## Proteome changes in human Calu-3 lung cells 24 hours after SARS-CoV-2 infection (rows 1–214 of 2570)

Calu-3 lung adenocarcinoma cells, which express ACE2 and TMPRSS2 and are efficiently infected by SARS-CoV-2, were infected with a Swedish clinical isolate or mock-infected and compared after 24 hours. Viral proteins were included in the search, so they appear among the changes.

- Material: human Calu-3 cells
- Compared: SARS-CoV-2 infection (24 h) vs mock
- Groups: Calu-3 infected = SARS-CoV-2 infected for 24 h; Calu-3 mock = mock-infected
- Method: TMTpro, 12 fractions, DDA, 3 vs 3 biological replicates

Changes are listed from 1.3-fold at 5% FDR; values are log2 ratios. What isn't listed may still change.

Of 7396 proteins compared, 1788 were higher and 782 lower in “Calu-3 infected” than in “Calu-3 mock”.

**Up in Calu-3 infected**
3a (ORF3a protein) from Severe acute respiratory syndrome coronavirus 2: +5.2, 3/3 agree; N (Nucleoprotein) from Severe acute respiratory syndrome coronavirus 2: +4.6, 3/3 agree; 7a (ORF7a protein) from Severe acute respiratory syndrome coronavirus 2: +4.4, 3/3 agree; S (Spike glycoprotein) from Severe acute respiratory syndrome coronavirus 2: +4.1, 3/3 agree; M (Membrane protein) from Severe acute respiratory syndrome coronavirus 2: +3.9, 3/3 agree; 9b (ORF9b protein) from Severe acute respiratory syndrome coronavirus 2: +3.5, 3/3 agree; rep (Replicase polyprotein 1ab) from Severe acute respiratory syndrome coronavirus 2: +2.8, 3/3 agree; 8 (ORF8 protein) from Severe acute respiratory syndrome coronavirus 2: +2.6, 3/3 agree; ALDH1A3 (Retinaldehyde dehydrogenase 3): +1.7, 3/3 agree; PKM (Pyruvate kinase PKM): +1.6, 3/3 agree; LDHA (L-lactate dehydrogenase A chain): +1.5, 3/3 agree; PGK1 (Phosphoglycerate kinase 1): +1.5, 3/3 agree; SERPINB9 (Serpin B9): +1.5, 3/3 agree; SFN (14-3-3 protein sigma): +1.5, 3/3 agree; MTPN (Myotrophin): +1.5, 3/3 agree; GLO1 (Lactoylglutathione lyase): +1.5, 3/3 agree; LASP1 (LIM and SH3 domain protein 1): +1.5, 3/3 agree.
CA2 (Carbonic anhydrase 2): +1.5, 3/3 agree; DDT (D-dopachrome decarboxylase): +1.5, 3/3 agree; MDH1 (Malate dehydrogenase, cytoplasmic): +1.4, 3/3 agree; SH3BGRL (Adapter SH3BGRL): +1.4, 3/3 agree; TUBB (Tubulin beta chain): +1.4, 3/3 agree; SOD1 (Superoxide dismutase [Cu-Zn]): +1.4, 3/3 agree; ANXA1 (Annexin A1): +1.4, 3/3 agree; ANXA3 (Annexin A3): +1.4, 3/3 agree; CROCC (Rootletin): +1.4, 3/3 agree; AKR1C3 (Aldo-keto reductase family 1 member C3): +1.4, 3/3 agree; ANXA10 (Annexin A10): +1.4, 3/3 agree; PPIA (Peptidyl-prolyl cis-trans isomerase A): +1.4, 3/3 agree; PTMA (Prothymosin alpha): +1.4, 3/3 agree; COTL1 (Coactosin-like protein): +1.4, 3/3 agree; SERPINB2 (Plasminogen activator inhibitor 2): +1.4, 3/3 agree; PRDX1 (Peroxiredoxin-1): +1.4, 3/3 agree; AKR1B10 (Aldo-keto reductase family 1 member B10): +1.4, 3/3 agree.
TUBA4A (Tubulin alpha-4A chain): +1.4, 3/3 agree; SERPINB5 (Serpin B5): +1.4, 3/3 agree; ENO1 (Alpha-enolase): +1.4, 3/3 agree; ALDOA (Fructose-bisphosphate aldolase A): +1.4, 3/3 agree; PGD (6-phosphogluconate dehydrogenase, decarboxylating): +1.4, 3/3 agree; RAPGEF6 (Rap guanine nucleotide exchange factor 6): +1.4, 3/3 agree; TUBB4B (Tubulin beta-4B chain): +1.3, 3/3 agree; S100P (Protein S100-P): +1.3, 3/3 agree; EIF5A (Eukaryotic translation initiation factor 5A-1): +1.3, 3/3 agree; KYNU (Kynureninase): +1.3, 3/3 agree; MSN (Moesin): +1.3, 3/3 agree; UBLCP1 (Ubiquitin-like domain-containing CTD phosphatase 1): +1.3, 3/3 agree; EEF1A2 (Elongation factor 1-alpha 2): +1.3, 3/3 agree; SERPINB8 (Serpin B8): +1.3, 3/3 agree; PIR (Pirin): +1.3, 3/3 agree; PRDX6 (Peroxiredoxin-6): +1.3, 3/3 agree; ANXA5 (Annexin A5): +1.3, 3/3 agree.
SCRN1 (Secernin-1): +1.3, 3/3 agree; MTAP (S-methyl-5'-thioadenosine phosphorylase): +1.3, 3/3 agree; TPI1 (Triosephosphate isomerase): +1.3, 3/3 agree; HMGB1 (High mobility group protein B1): +1.3, 3/3 agree; GGCT (Gamma-glutamylcyclotransferase): +1.3, 3/3 agree; SEC14L2 (SEC14-like protein 2): +1.3, 3/3 agree; CSTB (Cystatin-B): +1.3, 3/3 agree; DBI (Acyl-CoA-binding protein): +1.3, 3/3 agree; IL1RN (Interleukin-1 receptor antagonist protein): +1.3, 3/3 agree; EZR (Ezrin): +1.3, 3/3 agree; NUDT15 (Nucleotide triphosphate diphosphatase NUDT15): +1.3, 3/3 agree; PYGB (Glycogen phosphorylase, brain form): +1.3, 3/3 agree; CLIC1 (Chloride intracellular channel protein 1): +1.3, 3/3 agree; ISYNA1 (Inositol-3-phosphate synthase 1): +1.3, 3/3 agree; CAP1 (Adenylyl cyclase-associated protein 1): +1.3, 3/3 agree; NAMPT (Nicotinamide phosphoribosyltransferase): +1.3, 3/3 agree; PYCARD (Apoptosis-associated speck-like protein containing a CARD): +1.3, 3/3 agree.
GSTM3 (Glutathione S-transferase Mu 3): +1.3, 3/3 agree; YWHAZ (14-3-3 protein zeta/delta): +1.3, 3/3 agree; UBE2D2 (Ubiquitin-conjugating enzyme E2 D2): +1.3, 3/3 agree; PPA1 (Inorganic pyrophosphatase): +1.2, 3/3 agree; AKR1B1 (Aldo-keto reductase family 1 member B1): +1.2, 3/3 agree; NAPRT (Nicotinate phosphoribosyltransferase): +1.2, 3/3 agree; PEBP1 (Phosphatidylethanolamine-binding protein 1): +1.2, 3/3 agree; CAPS (Calcyphosin): +1.2, 3/3 agree; S100A6 (Protein S100-A6): +1.2, 3/3 agree; PFN2 (Profilin-2): +1.2, 3/3 agree; LDHB (L-lactate dehydrogenase B chain): +1.2, 3/3 agree; IL18 (Interleukin-18): +1.2, 3/3 agree; TALDO1 (Transaldolase): +1.2, 3/3 agree; NUDT3 (Diphosphoinositol polyphosphate phosphohydrolase 1): +1.2, 3/3 agree; PGM1 (Phosphoglucomutase-1): +1.2, 3/3 agree; TGM2 (Protein-glutamine gamma-glutamyltransferase 2): +1.2, 3/3 agree; HPRT1 (Hypoxanthine-guanine phosphoribosyltransferase): +1.2, 3/3 agree.
EEF2 (Elongation factor 2): +1.2, 3/3 agree; ARHGDIA (Rho GDP-dissociation inhibitor 1): +1.2, 3/3 agree; LTA4H (Leukotriene A-4 hydrolase): +1.2, 3/3 agree; PRPS2 (Ribose-phosphate pyrophosphokinase 2): +1.2, 3/3 agree; CNDP2 (Cytosolic non-specific dipeptidase): +1.2, 3/3 agree; CFL1 (Cofilin-1): +1.2, 3/3 agree; NT5DC1 (5'-nucleotidase domain-containing protein 1): +1.2, 3/3 agree; ACY1 (Aminoacylase-1): +1.2, 3/3 agree; PFN1 (Profilin-1): +1.2, 3/3 agree; PFKP (ATP-dependent 6-phosphofructokinase, platelet type): +1.2, 3/3 agree; CBR3 (Carbonyl reductase [NADPH] 3): +1.2, 3/3 agree; HNMT (Histamine N-methyltransferase): +1.2, 3/3 agree; TMSB4X (Thymosin beta-4): +1.2, 3/3 agree; VCL (Vinculin): +1.2, 3/3 agree; TUBA1A (Tubulin alpha-1A chain): +1.2, 3/3 agree; FABP5 (Fatty acid-binding protein 5): +1.2, 3/3 agree; GSTP1 (Glutathione S-transferase P): +1.2, 3/3 agree.
ASAP2 (Arf-GAP with SH3 domain, ANK repeat and PH domain-containing protein 2): +1.2, 3/3 agree; LGALS3 (Galectin-3): +1.2, 3/3 agree; APEH (Acylamino-acid-releasing enzyme): +1.2, 3/3 agree; GSPT1 (Eukaryotic peptide chain release factor GTP-binding subunit ERF3A): +1.1, 3/3 agree; OAS2 (2'-5'-oligoadenylate synthase 2): +1.1, 3/3 agree.

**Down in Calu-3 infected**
SPP1 (Osteopontin): -2.6, 3/3 agree; PLAU (Urokinase-type plasminogen activator): -2.3, 3/3 agree; TNFRSF12A (Tumor necrosis factor receptor superfamily member 12A): -2.2, 3/3 agree; TIMP2 (Metalloproteinase inhibitor 2): -2.1, 3/3 agree; ATF6 (Cyclic AMP-dependent transcription factor ATF-6 alpha): -2.0, 3/3 agree; PCSK9 (Proprotein convertase subtilisin/kexin type 9): -1.7, 3/3 agree; ZFP36L1 (mRNA decay activator protein ZFP36L1): -1.7, 3/3 agree; CXCL5 (C-X-C motif chemokine 5): -1.7, 3/3 agree; CBX6 (Chromobox protein homolog 6): -1.7, 3/3 agree; SMIM12 (Small integral membrane protein 12): -1.6, 3/3 agree; SPOCK2 (Testican-2): -1.6, 3/3 agree; GRN (Progranulin): -1.6, 3/3 agree; CYBA (Cytochrome b-245 light chain): -1.6, 3/3 agree; ADGRG1 (Adhesion G-protein coupled receptor G1): -1.6, 3/3 agree; MANSC1 (MANSC domain-containing protein 1): -1.5, 3/3 agree; APOL1 (Apolipoprotein L1): -1.5, 3/3 agree; KLK6 (Kallikrein-6): -1.5, 3/3 agree; SPINT2 (Kunitz-type protease inhibitor 2): -1.5, 3/3 agree; HERPUD1 (Homocysteine-responsive endoplasmic reticulum-resident ubiquitin-like domain member 1 protein): -1.5, 3/3 agree; GABRP (Gamma-aminobutyric acid receptor subunit pi): -1.4, 3/3 agree; GOLM1 (Golgi membrane protein 1): -1.4, 3/3 agree; SARAF (Store-operated calcium entry-associated regulatory factor): -1.4, 3/3 agree; CHCHD2 (Coiled-coil-helix-coiled-coil-helix domain-containing protein 2): -1.4, 3/3 agree; PMEPA1 (Protein TMEPAI): -1.4, 3/3 agree; B3GNT3 (N-acetyllactosaminide beta-1,3-N-acetylglucosaminyltransferase 3): -1.4, 3/3 agree.
SCD (Stearoyl-CoA desaturase): -1.3, 3/3 agree; PSAP (Prosaposin): -1.3, 3/3 agree; SERPING1 (Plasma protease C1 inhibitor): -1.3, 3/3 agree; PRSS22 (Brain-specific serine protease 4): -1.3, 3/3 agree; ORMDL2 (ORM1-like protein 2): -1.3, 3/3 agree; B4GALT5 (Beta-1,4-galactosyltransferase 5): -1.3, 3/3 agree; ADAM15 (Disintegrin and metalloproteinase domain-containing protein 15): -1.3, 3/3 agree; MYO19 (Unconventional myosin-XIX): -1.3, 3/3 agree; PTOV1 (Prostate tumor-overexpressed gene 1 protein): -1.3, 3/3 agree; APLP2 (Amyloid beta precursor like protein 2): -1.3, 3/3 agree; SERPINA3 (Alpha-1-antichymotrypsin): -1.3, 3/3 agree; CDC6 (Cell division control protein 6 homolog): -1.2, 3/3 agree; HES1 (Transcription factor HES-1): -1.2, 3/3 agree; NBR1 (Next to BRCA1 gene 1 protein): -1.2, 3/3 agree; HLA-C (HLA class I histocompatibility antigen, C alpha chain): -1.2, 3/3 agree; CHPF (Chondroitin sulfate synthase 2): -1.2, 3/3 agree; TSPAN3 (Tetraspanin-3): -1.2, 3/3 agree; SEMA3C (Semaphorin-3C): -1.2, 3/3 agree; TP53 (Cellular tumor antigen p53): -1.2, 3/3 agree; REST (RE1-silencing transcription factor): -1.2, 3/3 agree; ITM2B (Integral membrane protein 2B): -1.2, 3/3 agree; SEZ6L2 (Seizure 6-like protein 2): -1.2, 3/3 agree; IGFBP2 (Insulin-like growth factor-binding protein 2): -1.2, 3/3 agree; CD74 (HLA class II histocompatibility antigen gamma chain): -1.1, 3/3 agree; ORMDL3 (ORM1-like protein 3): -1.1, 3/3 agree.
CYP24A1 (1,25-dihydroxyvitamin D(3) 24-hydroxylase, mitochondrial): -1.1, 3/3 agree; VWA1 (von Willebrand factor A domain-containing protein 1): -1.1, 3/3 agree; TSPYL1 (Testis-specific Y-encoded-like protein 1): -1.1, 3/3 agree; MSMO1 (Methylsterol monooxygenase 1): -1.1, 3/3 agree; INAVA (Innate immunity activator protein): -1.1, 3/3 agree; COX16 (Cytochrome c oxidase assembly protein COX16 homolog, mitochondrial): -1.1, 3/3 agree; PCSK5 (Proprotein convertase subtilisin/kexin type 5): -1.1, 3/3 agree; APP (Amyloid-beta precursor protein): -1.1, 3/3 agree; LRP10 (Low-density lipoprotein receptor-related protein 10): -1.1, 3/3 agree; FA2H (Fatty acid 2-hydroxylase): -1.1, 3/3 agree; TGOLN2 (Trans-Golgi network integral membrane protein 2): -1.1, 3/3 agree; HLA-B (HLA class I histocompatibility antigen, B alpha chain): -1.1, 3/3 agree; FAM3C (Protein FAM3C): -1.1, 3/3 agree; ATP6AP2 (Renin receptor): -1.1, 3/3 agree; HLA-F (HLA class I histocompatibility antigen, alpha chain F): -1.1, 3/3 agree; HLA-E (HLA class I histocompatibility antigen, alpha chain E): -1.1, 3/3 agree; ROMO1 (Reactive oxygen species modulator 1): -1.1, 3/3 agree; FBXO28 (F-box only protein 28): -1.0, 3/3 agree; TMEM59 (Transmembrane protein 59): -1.0, 3/3 agree; DNAH2 (Dynein axonemal heavy chain 2): -1.0, 3/3 agree; SDC4 (Syndecan-4): -1.0, 3/3 agree; QSOX1 (Sulfhydryl oxidase 1): -1.0, 3/3 agree; SLC39A1 (Zinc transporter ZIP1): -1.0, 3/3 agree; SERPINA5 (Plasma serine protease inhibitor): -1.0, 3/3 agree; LAMC2 (Laminin subunit gamma-2): -1.0, 3/3 agree.
CLSTN1 (Calsyntenin-1): -1.0, 3/3 agree; SOD3 (Extracellular superoxide dismutase [Cu-Zn]): -1.0, 3/3 agree; PCDHGB6 (Protocadherin gamma-B6): -1.0, 3/3 agree; TFPI (Tissue factor pathway inhibitor): -1.0, 3/3 agree; LAMA4 (Laminin subunit alpha-4): -1.0, 3/3 agree; P4HA2 (Prolyl 4-hydroxylase subunit alpha-2): -1.0, 3/3 agree; ATRAID (All-trans retinoic acid-induced differentiation factor): -1.0, 3/3 agree; SQLE (Squalene monooxygenase): -1.0, 3/3 agree; VGLL1 (Transcription cofactor vestigial-like protein 1): -1.0, 3/3 agree; CEBPG (CCAAT/enhancer-binding protein gamma): -1.0, 3/3 agree; PTTG1IP (Pituitary tumor-transforming gene 1 protein-interacting protein): -1.0, 3/3 agree; SELENOS (Selenoprotein S): -1.0, 3/3 agree; ST6GALNAC1 (Alpha-N-acetylgalactosaminide alpha-2,6-sialyltransferase 1): -1.0, 3/3 agree; TNFRSF21 (Tumor necrosis factor receptor superfamily member 21): -0.9, 3/3 agree; ALAS1 (5-aminolevulinate synthase, non-specific, mitochondrial): -0.9, 3/3 agree; MUC5AC (Mucin-5AC): -0.9, 3/3 agree; CBX4 (E3 SUMO-protein ligase CBX4): -0.9, 3/3 agree; PRSS8 (Prostasin): -0.9, 3/3 agree; IGFBP3 (Insulin-like growth factor-binding protein 3): -0.9, 3/3 agree; IGFBP7 (Insulin-like growth factor-binding protein 7): -0.9, 3/3 agree; MET (Hepatocyte growth factor receptor): -0.9, 3/3 agree; ZNF765 (Zinc finger protein 765): -0.9, 3/3 agree; NEU1 (Sialidase-1): -0.9, 3/3 agree; PLAUR (Urokinase plasminogen activator surface receptor): -0.9, 3/3 agree; EFCAB14 (EF-hand calcium-binding domain-containing protein 14): -0.9, 3/3 agree.
CYP51A1 (Lanosterol 14-alpha demethylase): -0.9, 3/3 agree; TIMP1 (Metalloproteinase inhibitor 1): -0.9, 3/3 agree; NEFL (Neurofilament light polypeptide): -0.9, 3/3 agree; PTGS2 (Prostaglandin G/H synthase 2): -0.9, 3/3 agree; RARRES1 (Retinoic acid receptor responder protein 1): -0.9, 3/3 agree; CAV2 (Caveolin-2): -0.9, 3/3 agree; MORF4L2 (Mortality factor 4-like protein 2): -0.9, 3/3 agree.

Besides the viral proteins, glycolytic enzymes such as pyruvate kinase, lactate dehydrogenase A and phosphoglycerate kinase rise about threefold. Many of the decreased proteins are secreted or membrane proteins, including osteopontin, urokinase, TIMP2, CXCL5 and progranulin. With infection this heavy, part of the change may reflect virus-induced suppression of host protein synthesis and cell damage, not only specific signalling.